Mus musculus Lrriq1 Leucine-rich repeat- and IQ domain-containing protein 1

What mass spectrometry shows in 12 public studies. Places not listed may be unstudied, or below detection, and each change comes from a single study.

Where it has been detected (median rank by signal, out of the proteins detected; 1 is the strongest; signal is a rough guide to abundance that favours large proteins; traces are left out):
  sperm: no. 540 of 2700 (1 study)
  spermatogonia: no. 1500 of 7300 (1 study)
  nucleus accumbens: no. 950 of 1600 (1 study)
  skin fibroblasts: no. 2600 of 5400 (1 study)
  round spermatids: no. 3400 of 7000 (1 study)
  cortical GFP-negative cells: no. 2800 of 4700 (1 study)
  brain endothelial cells: no. 4000 of 7200 (1 study)
  embryonic stem cells: no. 4600 of 7200 (1 study)
  hippocampal neurons: no. 4900 of 8000 (1 study)
  cerebral cortex: no. 4600 of 6600 (1 study)

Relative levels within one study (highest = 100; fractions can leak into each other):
  fractions of neural stem cells: nucleus 100, whole 28, cytosol 24

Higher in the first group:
  DSS colitis day 38 vs healthy — decellularized extracellular matrix of colon from mice — 2.3x (n=5)
  zygotene vs leptotene spermatocytes — sorted male germ cells from mouse testis — 24x (n=3)

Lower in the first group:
  Ctu1 knockout vs control, both with 50 nM rapamycin — mouse EPP2 pancreatic cancer cells with doxycycline-induced Cas9 — 2.9x (n=5)

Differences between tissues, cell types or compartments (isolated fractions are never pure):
  nucleus vs whole cell input — mouse neural stem cells — 3.5x higher (n=4)
  nucleus vs cytosol — mouse neural stem cells — 3.2x higher (n=4)